Title: EIF2S3B – protein-synthesizing GTPase, Equus caballus [F6QF52]

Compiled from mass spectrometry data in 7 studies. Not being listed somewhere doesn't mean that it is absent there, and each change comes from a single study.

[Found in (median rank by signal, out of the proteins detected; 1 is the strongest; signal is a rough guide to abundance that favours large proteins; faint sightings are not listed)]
myofibroblasts	rank 530 of 3200 (1 study)
dental pulp	rank 500 of 880 (1 study)
superficial digital flexor tendon	rank 1200 of 4600 (1 study)
common digital extensor tendon	rank 1200 of 3800 (1 study)
deep digital flexor tendon	rank 1300 of 3900 (1 study)
articular cartilage	rank 1200 of 3000 (1 study)
endometrium	rank 1100 of 2000 (1 study)
left atrium	rank 1700 of 2800 (2 studies, 1600 to 1700)
left ventricle	rank 1700 of 2700 (1 study)
right atrium	rank 1800 of 3000 (1 study)